Title: 8-iso-PGF2alpha

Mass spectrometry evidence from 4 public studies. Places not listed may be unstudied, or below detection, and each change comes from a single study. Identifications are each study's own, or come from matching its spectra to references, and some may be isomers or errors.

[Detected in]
blood plasma (Homo sapiens) | 1 study
blood (Homo sapiens) | 1 study
C10 cells (Mus musculus) | 1 study
liver (Mus musculus) | 1 study

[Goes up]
PAH mixture vs DMSO, 8 h — mouse C10 alveolar type II epithelial cells — 3.6-fold (n=4)